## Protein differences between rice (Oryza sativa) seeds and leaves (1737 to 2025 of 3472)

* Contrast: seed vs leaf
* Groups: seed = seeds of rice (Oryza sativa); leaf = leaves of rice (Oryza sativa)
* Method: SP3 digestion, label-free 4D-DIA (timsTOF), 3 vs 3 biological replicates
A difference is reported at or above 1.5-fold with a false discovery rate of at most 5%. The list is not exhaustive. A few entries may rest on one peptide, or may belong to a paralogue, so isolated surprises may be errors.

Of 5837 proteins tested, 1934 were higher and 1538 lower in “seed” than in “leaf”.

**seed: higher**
Cellulose synthase-like protein D2 (CSLD2): 3-fold, 3/3 agree, q=4e-07; Cytoplasmic ribosomal protein L18 (Os07g0674700): 3-fold, 3/3 agree, q=0.001; Os06g0198700 protein (Os06g0198700): 3-fold, 3/3 agree, q=0.0001; Vacuolar ATPase assembly integral membrane protein VMA21 homolog (Os04g0612900): 3-fold, 3/3 agree, q=0.0004; Lung seven transmembrane receptor 1 (Os01g0836800): 3-fold, 3/3 agree, q=0.0002; Translocation protein SEC62 (Os02g0435000): 3-fold, 3/3 agree, q=2e-06; proline--tRNA ligase (Os12g0443700): 3-fold, 3/3 agree, q=8e-08; Thioredoxin H2-2 (Os03g0800700): 3-fold, 3/3 agree, q=1e-07; Uncharacterized protein (OsJ_27133): 2.9-fold, 3/3 agree, q=6e-05; Os02g0567800 protein (Os02g0567800): 2.9-fold, 3/3 agree, q=1e-06; E3 UFM1-protein ligase 1 homolog (Os05g0117600): 2.9-fold, 3/3 agree, q=1e-06.
Sm-like protein LSM2 (Os08g0154700): 2.9-fold, 3/3 agree, q=1e-05; Probable glucuronosyltransferase GUT1 (GUT1): 2.9-fold, 3/3 agree, q=0.0002; RNA-binding protein Y14A (Y14A): 2.9-fold, 3/3 agree, q=7e-06; Eukaryotic translation initiation factor 4E-1 (eIF4E): 2.9-fold, 3/3 agree, q=4e-05; Elongation factor 1-gamma 3 (Os06g0571400): 2.9-fold, 3/3 agree, q=2e-07; Os02g0828500 protein (Os02g0828500): 2.9-fold, 3/3 agree, q=9e-07; Large ribosomal subunit protein uL10 (60SP0): 2.9-fold, 3/3 agree, q=4e-06; Os05g0432500 protein (Os05g0432500): 2.9-fold, 3/3 agree, q=2e-05; beta-glucosidase (Os03g0749500): 2.9-fold, 3/3 agree, q=6e-07; Os05g0108100 protein (Os05g0108100): 2.9-fold, 3/3 agree, q=0.0003; Os11g0293300 protein (LOC_Os11g18830): 2.9-fold, 3/3 agree, q=0.001.
Imidazoleglycerol-phosphate dehydratase (Os04g0617800): 2.9-fold, 3/3 agree, q=0.002; Cyt-P450 monooxygenase (Os08g0465700): 2.9-fold, 2/2 agree, q=0.001; Xyloglucan endotransglucosylase/hydrolase (Os04g0604300): 2.9-fold, 3/3 agree, q=0.0001; GrpE protein homolog (Os02g0612000): 2.9-fold, 3/3 agree, q=1e-05; ESCRT-related protein CHMP1 (CHMP1): 2.9-fold, 3/3 agree, q=2e-05; OSJNBa0067K08.13 protein (Os04g0497000): 2.9-fold, 3/3 agree, q=1e-06; Alpha/beta hydrolase fold-3 domain-containing protein (OsJ_14987): 2.9-fold, 3/3 agree, q=3e-05; Mec-8 (OSJNBa0012K14.14): 2.9-fold, 2/2 agree, q=0.0002; Small ribosomal subunit protein eS1 (RPS3A): 2.9-fold, 3/3 agree, q=1e-05; 60S ribosomal protein L6 (Os04g0473400): 2.9-fold, 3/3 agree, q=1e-06; OSJNBa0009P12.17 protein (Os04g0592400): 2.9-fold, 3/3 agree, q=2e-06.
Os08g0230200 protein (Os08g0230200): 2.9-fold, 3/3 agree, q=3e-06; Os01g0217000 protein (P0665D10.3-2): 2.9-fold, 3/3 agree, q=0.0002; Translational activator (B1377B10.19): 2.9-fold, 3/3 agree, q=0.0002; Protein kinase domain-containing protein (OsJ_09158): 2.9-fold, 2/2 agree, q=2e-05; Os01g0207200 protein (Os01g0207200): 2.9-fold, 3/3 agree, q=2e-07; 40S ribosomal protein S11 (OJ1773_H01.104): 2.9-fold, 3/3 agree, q=1e-05; OSJNBa0019G23.6 protein (Os04g0165400): 2.9-fold, 3/3 agree, q=2e-06; ORMDL2 (OSJNBb0062P14.116-1): 2.9-fold, 3/3 agree, q=4e-05; Os01g0916400 protein (Os01g0916400): 2.9-fold, 3/3 agree, q=1e-07; Signal recognition particle subunit SRP68 (OsJ_26878): 2.9-fold, 3/3 agree, q=6e-06; H/ACA ribonucleoprotein complex subunit 2 (Os02g0728600): 2.8-fold, 3/3 agree, q=0.04.
starch synthase (OsJ_26314): 2.8-fold, 3/3 agree, q=4e-06; Os04g0504600 protein (Os04g0504600): 2.8-fold, 3/3 agree, q=3e-07; Probable calcium-binding protein CML16 (CML16): 2.8-fold, 3/3 agree, q=0.0005; Folate receptor-like domain-containing protein (OsJ_07340): 2.8-fold, 2/2 agree, q=0.0004; Purple acid phosphatase (Os03g0238600): 2.8-fold, 3/3 agree, q=2e-07; La-related protein 6B (OsJ_35608): 2.8-fold, 2/2 agree, q=0.02; Os01g0929000 protein (Os01g0929000): 2.8-fold, 3/3 agree, q=2e-05; Os08g0116400 protein (Os08g0116400): 2.8-fold, 3/3 agree, q=0.0002; DNA-binding protein GBP16 (Os05g0350500): 2.8-fold, 3/3 agree, q=9e-08; Os02g0833400 protein (Os02g0833400): 2.8-fold, 3/3 agree, q=0.0003; Adenylate kinase 3 (ADK-A): 2.8-fold, 3/3 agree, q=1e-06.
Os06g0608500 protein (Os06g0608500): 2.8-fold, 3/3 agree, q=0.0005; Os07g0647100 protein (OJ1316_A04.107): 2.8-fold, 3/3 agree, q=0.009; ATP-dependent (S)-NAD(P)H-hydrate dehydratase (LOC_Os11g17610): 2.8-fold, 3/3 agree, q=2e-06; Os02g0119400 protein (Os02g0119400): 2.8-fold, 3/3 agree, q=2e-06; Allyl alcohol dehydrogenase (Os01g0891300): 2.8-fold, 3/3 agree, q=6e-06; NTF2-related export protein (Os01g0788200): 2.8-fold, 3/3 agree, q=0.0009; Small ubiquitin-related modifier (Os01g0918200): 2.8-fold, 3/3 agree, q=0.0001; REF/SRPP-like protein Os05g0151300/LOC_Os05g05940 (Os05g0151300): 2.8-fold, 3/3 agree, q=2e-05; Anthranilate phosphoribosyltransferase (Os05g0429700): 2.8-fold, 3/3 agree, q=0.0001; Probable gamma-aminobutyrate transaminase 3, mitochondrial (Os08g0205900): 2.8-fold, 3/3 agree, q=6e-07; procollagen-proline 4-dioxygenase (Os10g0413500): 2.8-fold, 3/3 agree, q=2e-05.
Nucleosome assembly protein 1;2 (NAP1;2): 2.8-fold, 3/3 agree, q=3e-07; Small ribosomal subunit protein uS2 (B1056G08.113): 2.8-fold, 3/3 agree, q=9e-06; Dna-directed rna polymerase ii 8.2 kDa polypeptide (Ec 2.7.7.6)(Rpb10) (Rp10) (Abc10) (LOC_Os11g08940): 2.8-fold, 3/3 agree, q=0.0002; Nucleoside diphosphate kinase 1 (NDKR): 2.8-fold, 3/3 agree, q=1e-07; Os10g0177200 protein (Os10g0177200): 2.8-fold, 3/3 agree, q=0.0004; Reticulon-like protein (Os04g0670000): 2.8-fold, 3/3 agree, q=9e-05; 26S proteasome non-ATPase regulatory subunit 6 (26S proteasome regulatory particle non-ATPase subunit 7) (OsRPN7) (Os02g0600100): 2.8-fold, 3/3 agree, q=2e-07; Endoplasmic reticulum transmembrane protein (Os05g0272900): 2.8-fold, 3/3 agree, q=3e-06; Signal peptidase complex catalytic subunit SEC11 (Os06g0273800): 2.8-fold, 3/3 agree, q=1e-07; Calcium-dependent protein kinase 12 (CPK12): 2.8-fold, 3/3 agree, q=1e-05; Hexokinase-3 (HXK3): 2.7-fold, 3/3 agree, q=2e-06.
Rubisco subunit binding-protein alpha subunit (60 kDa chaperonin alpha subunit) (OsJ_13451): 2.7-fold, 3/3 agree, q=1e-07; Calnexin (OsJ_14665): 2.7-fold, 3/3 agree, q=4e-07; VWFA domain-containing protein (P0556B08.19-2): 2.7-fold, 3/3 agree, q=3e-05; RWD domain-containing protein (OsJ_02219): 2.7-fold, 3/3 agree, q=2e-05; F1F0-ATPase inhibitor protein (Os09g0568900): 2.7-fold, 3/3 agree, q=2e-05; Os01g0934100 protein (Os01g0934100): 2.7-fold, 3/3 agree, q=2e-05; PRA1 family protein (Os11g0107600): 2.7-fold, 3/3 agree, q=3e-05; Importin subunit alpha-1b (Os05g0155601): 2.7-fold, 3/3 agree, q=5e-07; Sugar phosphate transporter domain-containing protein (OsJ_26397): 2.7-fold, 3/3 agree, q=0.003; Legumin (Os05g0116000): 2.7-fold, 3/3 agree, q=1e-07; Protein kinase domain-containing protein (OsJ_25200): 2.7-fold, 3/3 agree, q=0.01.
Os03g0214400 protein (Os03g0214400): 2.7-fold, 3/3 agree, q=6e-05; Acyl-coenzyme A oxidase (OsJ_17355): 2.7-fold, 3/3 agree, q=4e-07; OSJNBb0103I08.5 protein (Os04g0541500): 2.7-fold, 3/3 agree, q=0.003; cysteine dioxygenase (Os03g0654700): 2.7-fold, 3/3 agree, q=0.0002; Nucleoside diphosphate kinase (Os12g0548300): 2.7-fold, 3/3 agree, q=3e-06; Os02g0756800 protein (Os02g0756800): 2.7-fold, 3/3 agree, q=1e-05; Os01g0838900 protein (Os01g0838900): 2.7-fold, 3/3 agree, q=0.004; Membrane protein COV-like (P0677H08.9-1): 2.7-fold, 3/3 agree, q=0.01; N5'-nucleotidase (OSJNBb0094O03.19): 2.7-fold, 3/3 agree, q=6e-06; RHOMBOID-like protein (Os09g0525900): 2.7-fold, 3/3 agree, q=3e-06; Small ribosomal subunit protein uS2 (OsJ_09668): 2.7-fold, 3/3 agree, q=2e-07.
Glycosyl hydrolase family 95 N-terminal domain-containing protein (OsJ_31136): 2.7-fold, 3/3 agree, q=1e-05; Myb/SANT-like DNA-binding domain-containing protein (OsJ_01511): 2.7-fold, 3/3 agree, q=0.007; Ankyrin (OsJ_12657): 2.7-fold, 3/3 agree, q=1e-05; OSJNBa0073L04.5 protein (OSJNBa0073L04.5): 2.7-fold, 3/3 agree, q=0.0002; Golgi SNAP receptor complex member 1 (Os02g0126800): 2.7-fold, 3/3 agree, q=0.0001; Os03g0296400 protein (Os03g0296400): 2.7-fold, 3/3 agree, q=5e-07; Abscisic acid receptor PYL10 (PYL10): 2.7-fold, 3/3 agree, q=5e-07; Fe2OG dioxygenase domain-containing protein (OsJ_08962): 2.7-fold, 3/3 agree, q=1e-05; Os04g0480400 protein (Os04g0480400): 2.7-fold, 3/3 agree, q=0.0002; Os01g0116600 protein (Os01g0116600): 2.7-fold, 3/3 agree, q=1e-05; Os02g0564200 protein (P0020C11.12-1): 2.7-fold, 3/3 agree, q=0.005.
Small ribosomal subunit protein eS1 (Os02g0287000): 2.7-fold, 3/3 agree, q=2e-06; Os02g0758100 protein (Os02g0758100): 2.7-fold, 3/3 agree, q=0.002; Os01g0125900 protein (Os01g0125900): 2.7-fold, 3/3 agree, q=4e-06; Small ribosomal subunit protein eS7 (RPS7): 2.7-fold, 3/3 agree, q=1e-05; Ricin B-like lectin R40G2 (R40G2): 2.7-fold, 3/3 agree, q=2e-07; Os01g0934000 protein (Os01g0934000): 2.7-fold, 3/3 agree, q=2e-05; Acetolactate synthase small subunit (Os02g0608550): 2.7-fold, 3/3 agree, q=0.0007; Os03g0408300 protein (OSJNBa0030J19.9): 2.6-fold, 3/3 agree, q=2e-06; Os08g0386300 protein (Os08g0386300): 2.6-fold, 3/3 agree, q=0.001; Os04g0469500 protein (Os04g0469500): 2.6-fold, 3/3 agree, q=9e-07; Uncharacterized protein (OsJ_32700): 2.6-fold, 3/3 agree, q=0.003.
Uncharacterized protein B1147A04.4-2 (B1147A04.4-2): 2.6-fold, 3/3 agree, q=1e-05; Secretory carrier-associated membrane protein 2 (SCAMP2): 2.6-fold, 3/3 agree, q=9e-05; HASNA-I (Os09g0521500): 2.6-fold, 3/3 agree, q=1e-06; Ubiquitin thioesterase OTU (OsJ_05505): 2.6-fold, 3/3 agree, q=7e-06; Os12g0171200 protein (Os12g0171200): 2.6-fold, 3/3 agree, q=4e-05; GTP-binding protein (Os03g0146000): 2.6-fold, 3/3 agree, q=2e-06; Cytochrome c oxidase subunit VIa (Os03g0772800): 2.6-fold, 3/3 agree, q=0.0006; Glutamate decarboxylase (P0104B02.16-2): 2.6-fold, 3/3 agree, q=3e-07; Elongation factor 1-gamma 2 (Os02g0220500): 2.6-fold, 3/3 agree, q=1e-07; Ricin B-like lectin R40C1 (R40C1): 2.6-fold, 3/3 agree, q=1e-07; Transcription initiation factor IIF beta subunit (P0695H10.13-1): 2.6-fold, 3/3 agree, q=0.0004.
OSJNBa0027H06.1 protein (OSJNBa0027H06.1): 2.6-fold, 3/3 agree, q=2e-06; Probable sodium/metabolite cotransporter BASS4, chloroplastic (BASS4): 2.6-fold, 3/3 agree, q=0.009; Os04g0457200 protein (Os04g0457200): 2.6-fold, 3/3 agree, q=0.005; Os03g0262100 protein (Os03g0262100): 2.6-fold, 3/3 agree, q=0.0005; OSJNBa0091C12.3 protein (Os04g0244800): 2.6-fold, 3/3 agree, q=4e-05; GrpE protein homolog (Os04g0431100): 2.6-fold, 3/3 agree, q=8e-05; Os01g0876900 protein (Os01g0876900): 2.6-fold, 3/3 agree, q=2e-05; Beta-galactosidase 8 (Os05g0539400): 2.6-fold, 3/3 agree, q=1e-05; Os07g0462700 protein (OJ1634_H04.108): 2.6-fold, 3/3 agree, q=0.0009; DUF6817 domain-containing protein (P0452F04.36): 2.6-fold, 3/3 agree, q=2e-05; Nascent polypeptide-associated complex subunit beta (Os10g0483000): 2.6-fold, 3/3 agree, q=0.0003.
Os03g0324800 protein (Os03g0324800): 2.6-fold, 3/3 agree, q=2e-06.

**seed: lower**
Os10g0456500 protein (Os10g0456500): 2.4-fold, 3/3 agree, q=8e-05; Os09g0396300 protein (Os09g0396300): 2.4-fold, 3/3 agree, q=0.0004; Ubiquitin carboxyl-terminal hydrolase (P0496C02.127): 2.4-fold, 3/3 agree, q=8e-05; Oligouridylate binding protein (P0616D06.127-1): 2.4-fold, 3/3 agree, q=0.003; NADPH oxidoreductase homolog (B1045B05.39-1): 2.4-fold, 3/3 agree, q=2e-06; Os07g0581000 protein (Os07g0581000): 2.4-fold, 2/2 agree, q=0.0004; OSJNBa0058K23.17 protein (OSJNBa0058K23.17): 2.4-fold, 3/3 agree, q=2e-06; N-acyl-aliphatic-L-amino acid amidohydrolase (P0711H09.5): 2.4-fold, 3/3 agree, q=5e-07; Os03g0123600 protein (Os03g0123600): 2.4-fold, 3/3 agree, q=0.004; Deoxyuridine 5'-triphosphate nucleotidohydrolase (DUT): 2.4-fold, 3/3 agree, q=3e-05; Metal transporter Nramp2 (NRAMP2): 2.4-fold, 3/3 agree, q=0.004; Os01g0375200 protein (Os01g0375200): 2.4-fold, 3/3 agree, q=4e-07; L-2-hydroxyglutarate dehydrogenase, mitochondrial (Os01g0809900): 2.4-fold, 2/2 agree, q=0.03; Os01g0130400 protein (Os01g0130400): 2.4-fold, 3/3 agree, q=1e-05; homoserine kinase (Os02g0831800): 2.4-fold, 3/3 agree, q=0.0002; Serine/threonine-protein phosphatase (OJ1202_E07.27): 2.4-fold, 3/3 agree, q=3e-05.
Os01g0756600 protein (Os01g0756600): 2.4-fold, 3/3 agree, q=0.0006; Os03g0194100 protein (Os03g0194100): 2.4-fold, 3/3 agree, q=0.0001; 5-methyltetrahydropteroyltriglutamate--homocysteine methyltransferase 2 (Os12g0624000): 2.4-fold, 3/3 agree, q=1e-05; OSJNBa0074L08.23 protein (Os04g0530700): 2.4-fold, 3/3 agree, q=0.0004; adenine phosphoribosyltransferase (OsJ_36694): 2.4-fold, 3/3 agree, q=4e-05; Acetyl-coenzyme A synthetase (Os04g0404800): 2.4-fold, 3/3 agree, q=2e-06; Glutamate-1-semialdehyde 2,1-aminomutase, chloroplastic (GSA): 2.4-fold, 3/3 agree, q=8e-07; Aldehyde dehydrogenase (Os11g0186200): 2.4-fold, 3/3 agree, q=3e-07; Monothiol glutaredoxin-S7, chloroplastic (GRXS7): 2.4-fold, 3/3 agree, q=0.001; Acyl-CoA dehydrogenase IBR3 (OsJ_25559): 2.4-fold, 3/3 agree, q=2e-06; 10-deacetylbaccatin III-10-O-acetyl transferase-like (Os01g0615200): 2.4-fold, 3/3 agree, q=1e-05; Proteasome subunit alpha type-2 (PAB1): 2.4-fold, 3/3 agree, q=2e-05; Phosphoenolpyruvate/phosphate translocator 2, chloroplastic (PPT2): 2.4-fold, 3/3 agree, q=7e-06; Os03g0800500 protein (OSJNBa0052F07.9): 2.4-fold, 3/3 agree, q=0.002; Os01g0150000 protein (P0009G03.2-1): 2.4-fold, 3/3 agree, q=3e-05; Amidophosphoribosyltransferase (OSJNBb0008G24.26): 2.4-fold, 3/3 agree, q=0.001.
K Homology domain-containing protein (OsJ_36750): 2.4-fold, 3/3 agree, q=4e-06; Protein disulfide isomerase-like 1-3 (PDIL1-3): 2.4-fold, 3/3 agree, q=0.009; Os11g0602200 protein (Os11g0602200): 2.4-fold, 3/3 agree, q=2e-05; phosphoenolpyruvate carboxylase (Os09g0315700): 2.4-fold, 3/3 agree, q=7e-06; BAT2 N-terminal domain-containing protein (OsJ_36535): 2.4-fold, 3/3 agree, q=0.002; Os02g0177800 protein (Os02g0177800): 2.4-fold, 3/3 agree, q=0.001; ABC transporter (Os08g0398000): 2.3-fold, 3/3 agree, q=2e-05; Os07g0436100 protein (Os07g0436100): 2.3-fold, 2/2 agree, q=0.004; Os03g0733332 protein (OSJNBa0079G12.5): 2.3-fold, 3/3 agree, q=0.002; Peptidyl-prolyl cis-trans isomerase (Os01g0111100): 2.3-fold, 3/3 agree, q=3e-05; Uncharacterized protein (OsJ_13844): 2.3-fold, 3/3 agree, q=0.0003; Latex-abundant protein (Os01g0799900): 2.3-fold, 3/3 agree, q=4e-05; Trehalose 6-phosphate phosphatase (Os09g0397300): 2.3-fold, 3/3 agree, q=5e-05; Os08g0486200 protein (Os08g0486200): 2.3-fold, 3/3 agree, q=6e-05; Os10g0147900 protein (Os10g0147900): 2.3-fold, 3/3 agree, q=0.0003; Putative alpha-L-fucosidase 1 (Os04g0560400): 2.3-fold, 3/3 agree, q=6e-06.
Cysteine proteinase 1 (Os02g0469600): 2.3-fold, 3/3 agree, q=0.0002; uracil phosphoribosyltransferase (Os05g0455700): 2.3-fold, 3/3 agree, q=7e-06; Uncharacterized protein (OsJ_07974): 2.3-fold, 3/3 agree, q=7e-05; UDP-glucuronate decarboxylase (Os03g0278000): 2.3-fold, 3/3 agree, q=2e-06; Cycloartenol synthase (Os02g0139700): 2.3-fold, 3/3 agree, q=1e-05; Peptidase S49 domain-containing protein (OsJ_08238): 2.3-fold, 3/3 agree, q=0.001; NADH:ubiquinone reductase (non-electrogenic) (B1088C09.41-1): 2.3-fold, 3/3 agree, q=0.0002; Os11g0571900 protein (Os11g0571900): 2.3-fold, 3/3 agree, q=0.002; Purple acid phosphatase (OsJ_36626): 2.3-fold, 3/3 agree, q=5e-05; Os10g0578000 protein (Os10g0578000): 2.3-fold, 3/3 agree, q=3e-05; Os02g0207900 protein (Os02g0207900): 2.3-fold, 3/3 agree, q=0.001; Os02g0235900 protein (Os02g0235900): 2.3-fold, 3/3 agree, q=0.004; Transmembrane 9 superfamily member (OJ1081D05.4): 2.3-fold, 3/3 agree, q=3e-06; Glycosyltransferase (OJ1135_F06.22): 2.3-fold, 3/3 agree, q=6e-05; Os10g0512700 protein (Os10g0512700): 2.3-fold, 3/3 agree, q=0.01; Os10g0377400 protein (Os10g0377400): 2.3-fold, 3/3 agree, q=0.0003.
Probable sucrose-phosphatase 3 (SPP3): 2.3-fold, 3/3 agree, q=4e-05; tRNA (guanine-N(7)-)-methyltransferase non-catalytic subunit (OJ1124_H03.17): 2.3-fold, 3/3 agree, q=6e-05; Thioredoxin reductase NTRC (Os07g0657900): 2.3-fold, 3/3 agree, q=0.002; Monodehydroascorbate reductase 4, cytosolic (MDAR4): 2.3-fold, 3/3 agree, q=3e-06; Os02g0198300 protein (P0026H03.16-1): 2.3-fold, 3/3 agree, q=1e-06; Chromatin structure-remodeling complex protein SYD (OsJ_20855): 2.3-fold, 3/3 agree, q=0.0003; Methyltransferase (Os10g0569300): 2.3-fold, 3/3 agree, q=0.0005; Os08g0566600 protein (Os08g0566600): 2.3-fold, 2/2 agree, q=0.01; Os01g0778700 protein (Os01g0778700): 2.3-fold, 3/3 agree, q=0.0007; signal peptidase I (Os02g0267000): 2.3-fold, 2/2 agree, q=0.005; STH1 protein (P0592E11.17-1): 2.3-fold, 2/2 agree, q=0.0008; Ribose-phosphate pyrophosphokinase 1, chloroplastic (Os02g0127700): 2.3-fold, 3/3 agree, q=8e-05; Cysteine synthase (Os06g0149900): 2.3-fold, 3/3 agree, q=0.005; Probable V-type proton ATPase subunit d (Os01g0587000): 2.3-fold, 3/3 agree, q=4e-05; Integral membrane protein (Os05g0567800): 2.3-fold, 2/2 agree, q=0.005; Pre-mRNA-processing factor 19 (PRP19): 2.3-fold, 3/3 agree, q=9e-07.
Os06g0103800 protein (Os06g0103800): 2.3-fold, 2/2 agree, q=0.01; Probable carboxylesterase Os04g0669500 (Os04g0669500): 2.3-fold, 2/2 agree, q=0.0007; Xylan O-acetyltransferase 4 (XOAT4/XOAT3): 2.3-fold, 2/2 agree, q=0.0003; Aminopeptidase C (Os06g0215400): 2.3-fold, 3/3 agree, q=6e-06; rRNA 2'-O-methyltransferase fibrillarin (OsJ_17309): 2.3-fold, 3/3 agree, q=4e-05; alpha-1,2-Mannosidase (Os04g0606400): 2.3-fold, 3/3 agree, q=3e-06; Histone-binding protein MSI1 (MSI1): 2.3-fold, 3/3 agree, q=0.0001; Os08g0205800 protein (Os08g0205800): 2.3-fold, 2/2 agree, q=0.002; OSJNBa0033G05.3 protein (Os04g0643100): 2.3-fold, 3/3 agree, q=1e-06; Os05g0388600 protein (Os05g0388600): 2.3-fold, 3/3 agree, q=1e-06; Chorismate synthase (Os03g0254800): 2.3-fold, 3/3 agree, q=3e-06; Os07g0456400 protein (Os07g0456400): 2.3-fold, 2/2 agree, q=0.002; Os03g0661600 protein (Os03g0661600): 2.3-fold, 3/3 agree, q=0.0004; Large ribosomal subunit protein uL2m (RPL2): 2.3-fold, 3/3 agree, q=0.001; Carboxypeptidase (Os05g0582800): 2.3-fold, 3/3 agree, q=6e-06; Cytosolic factor-like protein (P0698A10.10-1): 2.3-fold, 3/3 agree, q=4e-07.
Os01g0926300 protein (Os01g0926300): 2.3-fold, 3/3 agree, q=3e-07; V-type proton ATPase subunit a (OsJ_30905): 2.3-fold, 3/3 agree, q=2e-06; cDNA clone:J013000B13, full insert sequence (Os04g0613700): 2.3-fold, 3/3 agree, q=2e-05; Probable RNA-dependent RNA polymerase SHL2 (SHL2): 2.3-fold, 2/2 agree, q=0.0001; Os07g0122400 protein (Os07g0122400): 2.3-fold, 3/3 agree, q=0.0003; Os03g0713400 protein (Os03g0713400): 2.3-fold, 3/3 agree, q=3e-07; GPI ethanolamine phosphate transferase 3 (Os10g0170300): 2.3-fold, 3/3 agree, q=0.002; 4-hydroxy-3-methylbut-2-en-1-yl diphosphate synthase (ferredoxin), chloroplastic (ISPG): 2.2-fold, 3/3 agree, q=2e-06; NAP1-related protein 2 (Os02g0576700): 2.2-fold, 3/3 agree, q=9e-06; NADPH-dependent mannose 6-phosphate reductase (P0575F10.14): 2.2-fold, 3/3 agree, q=1e-05; 4a-hydroxytetrahydrobiopterin dehydratase (Os03g0100200): 2.2-fold, 3/3 agree, q=0.003; Os07g0189800 protein (Os07g0189800): 2.2-fold, 3/3 agree, q=0.0005; Os03g0760600 protein (Os03g0760600): 2.2-fold, 3/3 agree, q=0.004; Os06g0309200 protein (Os06g0309200): 2.2-fold, 3/3 agree, q=0.001; Os01g0698000 protein (Os01g0698000): 2.2-fold, 3/3 agree, q=4e-05; UDP-sugar pyrophosphorylase (USP): 2.2-fold, 3/3 agree, q=1e-05.
Os03g0628800 protein (Os03g0628800): 2.2-fold, 2/2 agree, q=0.03; Splicing factor U2af small subunit B (U2AF35B): 2.2-fold, 3/3 agree, q=7e-05; Os01g0231800 protein (Os01g0231800): 2.2-fold, 3/3 agree, q=4e-06; Beta-D-xylosidase (LOC_Os11g18730): 2.2-fold, 3/3 agree, q=4e-05; Probable sucrose-phosphate synthase 4 (SPS4): 2.2-fold, 3/3 agree, q=3e-07; OJ991113_30.7 protein (Os04g0487200): 2.2-fold, 3/3 agree, q=5e-05; Villin-3 (VLN3): 2.2-fold, 3/3 agree, q=8e-05; Anthocyanin biosynthetic gene regulator PAC1 (Os02g0682500): 2.2-fold, 3/3 agree, q=0.0001; Ferritin (Os12g0106000): 2.2-fold, 3/3 agree, q=7e-06; Os06g0128300 protein (Os06g0128300): 2.2-fold, 3/3 agree, q=1e-05; Probable ascorbate-specific transmembrane electron transporter 1 (Os02g0642300): 2.2-fold, 3/3 agree, q=0.002; UDP-glucose 6-dehydrogenase 5 (UGD5): 2.2-fold, 3/3 agree, q=3e-06; Os05g0373400 protein (Os05g0373400): 2.2-fold, 3/3 agree, q=6e-05; Expressed protein (Os03g0387800): 2.2-fold, 3/3 agree, q=0.0003; Myb-like domain-containing protein (OsJ_32161): 2.2-fold, 3/3 agree, q=0.006; Protein DETOXIFICATION (OSJNBa0095N06.18): 2.2-fold, 3/3 agree, q=0.0008.
DNA-directed RNA polymerase subunit beta (OsJ_11195): 2.2-fold, 3/3 agree, q=0.003; MAP kinase kinase kinase (OJ1734_E02.18-2): 2.2-fold, 3/3 agree, q=0.0002; Riboflavin synthase (OsJ_36388): 2.2-fold, 3/3 agree, q=2e-06; Ribokinase (Os01g0665400): 2.2-fold, 3/3 agree, q=2e-06; Os08g0313200 protein (Os08g0313200): 2.2-fold, 3/3 agree, q=0.01; NADH:ubiquinone reductase (non-electrogenic) (P0009H10.17-1): 2.2-fold, 2/2 agree, q=0.004; Os08g0243900 protein (Os08g0243900): 2.2-fold, 3/3 agree, q=0.0002; Transcription initiation factor IIB (TFIIB): 2.2-fold, 3/3 agree, q=0.01; Pyruvate kinase (Os04g0677500): 2.2-fold, 3/3 agree, q=3e-07; Os01g0700000 protein (Os01g0700000): 2.2-fold, 3/3 agree, q=5e-06; Molybdate-anion transporter (OSJNBa0090O10.18): 2.2-fold, 3/3 agree, q=4e-06; dynamin GTPase (Os02g0738900): 2.2-fold, 3/3 agree, q=0.0002; Peroxidase (Os01g0270300): 2.2-fold, 3/3 agree, q=0.0001; Uncharacterized protein (OsJ_35057): 2.2-fold, 3/3 agree, q=0.0009; Lysine ketoglutarate reductase trans-splicing related 1-like (Os01g0919600): 2.2-fold, 2/2 agree, q=0.003; Peptidase A1 domain-containing protein (OsJ_18491): 2.2-fold, 3/3 agree, q=0.0002.
Phosphoinositide phospholipase C (OsJ_36515): 2.2-fold, 3/3 agree, q=0.005.